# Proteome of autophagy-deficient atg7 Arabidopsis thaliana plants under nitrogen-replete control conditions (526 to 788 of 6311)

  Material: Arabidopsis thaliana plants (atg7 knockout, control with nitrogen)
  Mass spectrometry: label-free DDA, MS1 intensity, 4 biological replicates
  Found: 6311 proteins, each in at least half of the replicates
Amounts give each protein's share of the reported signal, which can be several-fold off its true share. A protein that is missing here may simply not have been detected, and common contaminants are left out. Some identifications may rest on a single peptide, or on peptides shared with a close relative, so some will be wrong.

gene name	description	share (%)
SFGH	S-formylglutathione hydrolase	0.036
TIF3F1	Eukaryotic translation initiation factor 3 subunit F	0.036
NAD-ME2	NAD-dependent malic enzyme 2, mitochondrial	0.036
PAA1	Proteasome subunit alpha type-6-A	0.036
LPD1	Dihydrolipoyl dehydrogenase 1, mitochondrial	0.036
HS1	Stress-response A/B barrel domain-containing protein HS1	0.036
At5g26710	Glutamate--tRNA ligase, cytoplasmic	0.036
At1g14810	Semialdehyde dehydrogenase family protein	0.036
TRX5	Thioredoxin H5	0.036
PURA	Adenylosuccinate synthetase, chloroplastic	0.036
At5g06290	2-Cys peroxiredoxin BAS1-like, chloroplastic	0.035
GEP	Probable glutamyl endopeptidase, chloroplastic	0.035
At1g70730	Probable phosphoglucomutase, cytoplasmic 2	0.035
NIA2	Nitrate reductase [NADH] 2	0.035
CLPP5	ATP-dependent Clp protease proteolytic subunit 5, chloroplastic	0.035
SUR1	S-alkyl-thiohydroximate lyase SUR1	0.035
RPL4	Large ribosomal subunit protein uL4c	0.035
SPDSYN1	Spermidine synthase 1	0.035
RGGC	RGG repeats nuclear RNA binding protein C	0.035
RPL9	Large ribosomal subunit protein bL9c	0.035
MP3	Probable steroid-binding protein 3	0.035
DIM	Delta(24)-sterol reductase	0.035
At2g21390	Coatomer subunit alpha-2	0.035
HISN4	Imidazole glycerol phosphate synthase hisHF, chloroplastic	0.035
LACS4	Long chain acyl-CoA synthetase 4	0.035
CLPP4	ATP-dependent Clp protease proteolytic subunit 4, chloroplastic	0.035
CLPB4	Chaperone protein ClpB4, mitochondrial	0.035
RPS7A	Small ribosomal subunit protein eS7z	0.034
PP2AA1	Serine/threonine-protein phosphatase 2A 65 kDa regulatory subunit A alpha isoform	0.034
GPX2	Probable glutathione peroxidase 2	0.034
rps2	Small ribosomal subunit protein uS2c	0.034
PIP2-1	Aquaporin PIP2-1	0.034
JAL11	Jacalin-related lectin 11	0.034
TRN1	Transportin-1	0.034
At3g13860	Chaperonin CPN60-like 2, mitochondrial	0.034
At3g23600	Dienelactone hydrolase domain-containing protein	0.034
RPL15	Large ribosomal subunit protein uL15c	0.034
BXL1	Beta-D-xylosidase 1	0.034
At3g15260	Probable protein phosphatase 2C 39	0.034
UBP13	Ubiquitin C-terminal hydrolase 13	0.034
At5g45490	Probable disease resistance protein At5g45490	0.034
HEME2	Uroporphyrinogen decarboxylase 2, chloroplastic	0.034
ENO1	Enolase 1, chloroplastic	0.034
PKP2	Plastidial pyruvate kinase 2	0.033
AT5G25757.1		0.033
CPN10-2	10 kDa chaperonin 2, chloroplastic	0.033
AKR2A	Ankyrin repeat domain-containing protein 2A	0.033
MMT1	Methionine S-methyltransferase	0.033
ARP7	Actin-related protein 7	0.033
UGE1	Bifunctional UDP-glucose 4-epimerase and UDP-xylose 4-epimerase 1	0.033
CP33	RNA-binding protein CP33, chloroplastic	0.033
PRF1	Profilin-1	0.033
GLN1-3	Glutamine synthetase cytosolic isozyme 1-3	0.033
AIP1-2	Actin-interacting protein 1-2	0.033
AT1G70770.1		0.033
At4g22670	FAM10 family protein At4g22670	0.033
rps5	Small ribosomal subunit protein uS5c	0.033
GRXC2	Glutaredoxin-C2	0.033
At1g67280	Probable lactoylglutathione lyase, chloroplastic	0.033
BFRUCT3	Acid beta-fructofuranosidase 3, vacuolar	0.033
CSP41A	Chloroplast stem-loop binding protein of 41 kDa a, chloroplastic	0.033
At2g40660	Nucleic acid-binding, OB-fold-like protein	0.033
RPT5A	26S proteasome regulatory subunit 6A homolog A	0.032
NUDT3	Nudix hydrolase 3	0.032
At1g74260	Probable phosphoribosylformylglycinamidine synthase, chloroplastic/mitochondrial	0.032
ATX1	Copper transport protein ATX1	0.032
At3g08943	ARM repeat superfamily protein	0.032
MLP43	MLP-like protein 43	0.032
At4g15390	HSR201 like protein	0.032
At5g55070	Dihydrolipoyllysine-residue succinyltransferase component of 2-oxoglutarate dehydrogenase complex 1, mitochondrial	0.032
EMB1027	Arginine--tRNA ligase, chloroplastic/mitochondrial	0.032
RRF	Ribosome-recycling factor, chloroplastic	0.032
At2g07020	RING-type E3 ubiquitin transferase	0.032
OXP1	5-oxoprolinase 1	0.032
RBG7	Glycine-rich RNA-binding protein 7	0.032
BCAT3	Branched-chain-amino-acid aminotransferase 3, chloroplastic	0.032
VLN2	Villin-2	0.032
CCH	Copper transport protein CCH	0.032
PAD2	Proteasome subunit alpha type-7-B	0.032
GLU2	Ferredoxin-dependent glutamate synthase 2, chloroplastic	0.032
IBI1	Aspartate--tRNA ligase 2, cytoplasmic	0.032
At1g16350	Inosine-5'-monophosphate dehydrogenase 2	0.032
HSP70-7	Heat shock 70 kDa protein 7, chloroplastic	0.031
TIF3I1	Eukaryotic translation initiation factor 3 subunit I	0.031
DHAR3	Glutathione S-transferase DHAR3, chloroplastic	0.031
PBF1	Proteasome subunit beta type-1	0.031
RPS30A	Small ribosomal subunit protein eS30z/eS30y/eS30x	0.031
DTC	Mitochondrial dicarboxylate/tricarboxylate transporter DTC	0.031
VEP1	3-oxo-Delta(4,5)-steroid 5-beta-reductase	0.031
At2g35040	MGS-like domain-containing protein	0.031
GAPCP1	Glyceraldehyde-3-phosphate dehydrogenase GAPCP1, chloroplastic	0.031
AT3G53990.1	Universal stress protein	0.031
At3g62530	Uncharacterized protein At3g62530	0.031
LTA2	Dihydrolipoyllysine-residue acetyltransferase component 4 of pyruvate dehydrogenase complex, chloroplastic	0.031
At3g02760	Histidine--tRNA ligase, cytoplasmic	0.031
PSRP2	Small ribosomal subunit protein cS22	0.031
ADG2	Glucose-1-phosphate adenylyltransferase large subunit 1, chloroplastic	0.031
BIP1	Heat shock 70 kDa protein BIP1	0.031
ASP3	Aspartate aminotransferase 3, chloroplastic	0.03
RPN11	26S proteasome non-ATPase regulatory subunit 14 homolog	0.03
AIG2LB	AIG2-like protein B	0.03
EIF2B	Eukaryotic translation initiation factor 2 subunit beta	0.03
EMB3003	Dihydrolipoyllysine-residue acetyltransferase component 5 of pyruvate dehydrogenase complex, chloroplastic	0.03
At4g27450	HYPOXIA RESPONSE UNKNOWN PROTEIN 54	0.03
At3g08740	Elongation factor P (EF-P) family protein	0.03
SDR4	Short-chain dehydrogenase reductase 4	0.03
RPS19C	Small ribosomal subunit protein eS19x	0.03
CPN60B1	Chaperonin 60 subunit beta 1, chloroplastic	0.03
ACX3	Acyl-coenzyme A oxidase 3, peroxisomal	0.03
At2g21870	Probable ATP synthase 24 kDa subunit, mitochondrial	0.03
At5g63680	Pyruvate kinase	0.03
RPL38A	Large ribosomal subunit protein eL38z/eL38y	0.03
RPS3AB	Small ribosomal subunit protein eS1y	0.03
PAB1	Proteasome subunit alpha type-2-A	0.03
NAA15	N-terminal acetyltransferase A complex auxiliary subunit NAA15	0.03
KTI4	Kunitz trypsin inhibitor 4	0.03
RPN12A	26S proteasome non-ATPase regulatory subunit 8 homolog A	0.029
STR1	Thiosulfate/3-mercaptopyruvate sulfurtransferase 1, mitochondrial	0.029
DAPF	Diaminopimelate epimerase, chloroplastic	0.029
DHQS	3-dehydroquinate synthase, chloroplastic	0.029
PER69	Peroxidase 69	0.029
SAR1A	Small COPII coat GTPase SAR1A	0.029
PMDH2	Malate dehydrogenase 2, peroxisomal	0.029
GRF4	14-3-3-like protein GF14 phi	0.029
ILA	Protein ILITYHIA	0.029
ACO4	1-aminocyclopropane-1-carboxylate oxidase 4	0.029
RIDA	Reactive Intermediate Deaminase A, chloroplastic	0.029
MDAR3	Monodehydroascorbate reductase 3	0.029
ALDH12A1	Delta-1-pyrroline-5-carboxylate dehydrogenase 12A1, mitochondrial	0.029
At5g43745	Putative ion channel POLLUX-like 2	0.029
At5g58330	Malate dehydrogenase [NADP], chloroplastic	0.029
At1g12230	transaldolase	0.029
At3g52300	ATP synthase subunit d, mitochondrial	0.029
GLYK	D-glycerate 3-kinase, chloroplastic	0.029
CARA	Carbamoyl phosphate synthase small chain, chloroplastic	0.029
CML13	Probable calcium-binding protein CML13	0.029
At3g17020	AT3g17020/K14A17_14	0.029
At5g10920	Argininosuccinate lyase, chloroplastic	0.029
VLN3	Villin-3	0.029
At3g54400	Peptidase A1 domain-containing protein	0.029
FAB2	Stearoyl-[acyl-carrier-protein] 9-desaturase 7, chloroplastic	0.029
TRXM2	Thioredoxin M2, chloroplastic	0.029
ADK2	Adenosine kinase 2	0.029
PDIL1-3	Protein disulfide isomerase-like 1-3	0.028
CRT2	Calreticulin-2	0.028
E1 ALPHA	Pyruvate dehydrogenase E1 component subunit alpha-1, mitochondrial	0.028
CHC2	Clathrin heavy chain 2	0.028
RPL6	Large ribosomal subunit protein uL6c	0.028
BIG5	Brefeldin A-inhibited guanine nucleotide-exchange protein 5	0.028
UPP	Uracil phosphoribosyltransferase, chloroplastic	0.028
PFP-ALPHA2	Pyrophosphate--fructose 6-phosphate 1-phosphotransferase subunit alpha 2	0.028
ATPC	ATP synthase subunit gamma, mitochondrial	0.028
NSH3	Nucleoside hydrolase 3	0.028
rps4	Small ribosomal subunit protein uS4c	0.028
GDI1	Guanosine nucleotide diphosphate dissociation inhibitor 1	0.028
GSTF6	Glutathione S-transferase F6	0.028
AT5G36210.1		0.028
GAL1	Galactokinase	0.028
ACX4	Acyl-coenzyme A oxidase 4, peroxisomal	0.028
RPL7AA	Large ribosomal subunit protein eL8z	0.028
RPL28A	Large ribosomal subunit protein eL28z	0.028
RPP3B	Large ribosomal subunit protein P3y	0.028
PAB4	Polyadenylate-binding protein 4	0.028
SBT2.3	Subtilisin-like protease SBT2.3	0.027
CAS	Exportin-2	0.027
AKHSDH1	Bifunctional aspartokinase/homoserine dehydrogenase 1, chloroplastic	0.027
RPL36A	Large ribosomal subunit protein eL36z	0.027
RPS28A	Small ribosomal subunit protein eS28z/eS28y	0.027
BCAT4	Methionine aminotransferase BCAT4	0.027
At1g13930	Nodulin-related protein 2	0.027
At5g43830	DUF3700 domain-containing protein	0.027
RPL19C	Large ribosomal subunit protein eL19y	0.027
FFC	Signal recognition particle subunit SRP54, chloroplastic	0.027
IAR4	Pyruvate dehydrogenase E1 component subunit alpha-2, mitochondrial	0.027
CYTC-1	Cytochrome c-1	0.027
At5g19440	NAD-dependent epimerase/dehydratase domain-containing protein	0.027
TIC110	Protein TIC110, chloroplastic	0.027
PYRB	Aspartate carbamoyltransferase, chloroplastic	0.027
CLPB1	Chaperone protein ClpB1	0.027
FPS1	Farnesyl pyrophosphate synthase 1, mitochondrial	0.027
HPR2	Glyoxylate/hydroxypyruvate reductase A HPR2	0.027
CBR2	NADH-cytochrome b5 reductase-like protein	0.026
UMK3	UMP-CMP kinase 3	0.026
At5g05010	Coatomer subunit delta	0.026
At3g15360	Thioredoxin M4, chloroplastic	0.026
WIN1	Acetylornithine aminotransferase, chloroplastic/mitochondrial	0.026
PGD1	6-phosphogluconate dehydrogenase, decarboxylating 1, chloroplastic	0.026
RPS12C	Small ribosomal subunit protein eS12y	0.026
CYTB5-E	Cytochrome b5 isoform E	0.026
RPS24B	Small ribosomal subunit protein eS24y	0.026
IDH1	Isocitrate dehydrogenase [NAD] regulatory subunit 1, mitochondrial	0.026
UP3	Stress-response A/B barrel domain-containing protein UP3	0.026
RPL10AB	Large ribosomal subunit protein uL1y	0.026
RPE	Ribulose-5-phosphate-3-epimerase, chloroplastic	0.026
GDH1	Glycine cleavage system H protein 1, mitochondrial	0.026
GLDP2	Glycine dehydrogenase (decarboxylating) 2, mitochondrial	0.026
SHM3	Serine hydroxymethyltransferase 3, chloroplastic	0.026
PER21	Peroxidase 21	0.026
AMC4	Metacaspase-4	0.026
RPN9A	26S proteasome non-ATPase regulatory subunit 13 homolog A	0.026
JAL34	Jacalin-related lectin 34	0.025
DRP1A	Phragmoplastin DRP1A	0.025
GPX8	Probable glutathione peroxidase 8	0.025
AOR	NADPH-dependent alkenal/one oxidoreductase, chloroplastic	0.025
UPL2	E3 ubiquitin-protein ligase UPL2	0.025
At1g21440	At1g21440	0.025
At1g03680	Thioredoxin M1, chloroplastic	0.025
At1g18070	T10F20.8 protein	0.025
AMY3	Alpha-amylase 3, chloroplastic	0.025
At3g02200	Eukaryotic translation initiation factor 3 subunit M	0.025
AT1G74910.2	KONJAC 1	0.025
CYP19-3	Peptidyl-prolyl cis-trans isomerase CYP19-3	0.025
JAL33	Jacalin-related lectin 33	0.025
At1g72550	Phenylalanine--tRNA ligase beta subunit, cytoplasmic	0.025
At5g08530	NADH dehydrogenase [ubiquinone] flavoprotein 1, mitochondrial	0.025
At2g45300	3-phosphoshikimate 1-carboxyvinyltransferase, chloroplastic	0.025
TIP1-2	Aquaporin TIP1-2	0.025
IPMS1	2-isopropylmalate synthase 1, chloroplastic	0.025
RPL28C	Large ribosomal subunit protein eL28y	0.025
At1g47710	Serpin-ZX	0.025
G6PD2	Glucose-6-phosphate 1-dehydrogenase 2, chloroplastic	0.025
MSD1	Superoxide dismutase [Mn] 1, mitochondrial	0.025
DPE2	4-alpha-glucanotransferase DPE2	0.025
At1g78830	EP1-like glycoprotein 2	0.025
G6PD6	Glucose-6-phosphate 1-dehydrogenase 6, cytoplasmic	0.025
RPL10	Large ribosomal subunit protein uL10c	0.024
At1g04170	eukaryotic translation initiation factor 2 gamma subunit	0.024
LFNR1	Ferredoxin--NADP reductase, leaf isozyme 1, chloroplastic	0.024
PBB2	Proteasome subunit beta type-7-B	0.024
HSP90-6	Heat shock protein 90-6, mitochondrial	0.024
At3g18790	(thale cress) hypothetical protein	0.024
ALDH10A9	Aminoaldehyde dehydrogenase ALDH10A9, peroxisomal	0.024
MAM1	Methylthioalkylmalate synthase 1, chloroplastic	0.024
At2g14880	DM2 domain-containing protein	0.024
At2g32520	Alpha/beta-Hydrolases superfamily protein	0.024
SDH1-1	Succinate dehydrogenase [ubiquinone] flavoprotein subunit 1, mitochondrial	0.024
At4g16765	2-oxoglutarate (2OG) and Fe(II)-dependent oxygenase superfamily protein	0.024
At4g19880	Uncharacterized protein At4g19880	0.024
GAPA2	Glyceraldehyde-3-phosphate dehydrogenase GAPA2, chloroplastic	0.024
GLY3	Persulfide dioxygenase ETHE1 homolog, mitochondrial	0.024
GLYR1	Glyoxylate/succinic semialdehyde reductase 1	0.024
PAF1	Proteasome subunit alpha type-1-A	0.024
AT3G53750.1	actin 3	0.024
RFS6	Probable galactinol--sucrose galactosyltransferase 6	0.024
psaB	Photosystem I P700 chlorophyll a apoprotein A2	0.024
GRF8	14-3-3-like protein G-BOX factor 14 kappa	0.024
RPP1C	Large ribosomal subunit protein P1y	0.024
RPS3B	Small ribosomal subunit protein uS3y	0.024
OTC	Ornithine transcarbamylase, chloroplastic	0.024
CYS1	Cysteine proteinase inhibitor 1	0.023
AIG2B	Protein AIG2 B	0.023
At3g22850	(thale cress) hypothetical protein	0.023
MLP28	MLP-like protein 28	0.023
HSP70-17	Heat shock 70 kDa protein 17	0.023
APP1	Aminopeptidase P1	0.023
accD	Acetyl-coenzyme A carboxylase carboxyl transferase subunit beta, chloroplastic	0.023
MSRB2	Peptide methionine sulfoxide reductase B2, chloroplastic	0.023
HISN8	Histidinol dehydrogenase, chloroplastic	0.023
FER4	Ferritin-4, chloroplastic	0.023
RPS10B	Small ribosomal subunit protein eS10y	0.023
KAB1	Probable voltage-gated potassium channel subunit beta	0.023
CXE12	Probable carboxylesterase 12	0.023
AT2G35660.1		0.023